Title: PGM48, Plastoglobule-localized metallopeptidase 48, chloroplastic in Arabidopsis thaliana

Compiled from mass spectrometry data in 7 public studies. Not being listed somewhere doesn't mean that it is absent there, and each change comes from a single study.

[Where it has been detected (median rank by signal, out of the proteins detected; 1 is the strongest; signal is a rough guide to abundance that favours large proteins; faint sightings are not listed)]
leaf | rank 2500 of 3700 (1 study)
whole plant | rank 2800 of 4600 (3 studies, 2700 to 2900)
seed | rank 4300 of 7800 (1 study)
root | rank 4600 of 7100 (2 studies, 4100 to 5200)